**Tb927.11.370 (repressor activator protein 1), Trypanosoma brucei**

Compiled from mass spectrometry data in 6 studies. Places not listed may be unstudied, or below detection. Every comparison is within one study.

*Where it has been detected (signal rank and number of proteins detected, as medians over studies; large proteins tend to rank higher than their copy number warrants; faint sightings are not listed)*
bloodstream form [#1600 of 3900 (1 study)]
cultured cells [#1700 of 3700 (4 studies, 840 to 2000)]

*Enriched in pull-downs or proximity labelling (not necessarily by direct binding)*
Y14-TurboID pull-down vs parental control [streptavidin pull-downs from soluble fraction of Trypanosoma brucei procyclic cells]: quantified only in Y14 (n=2)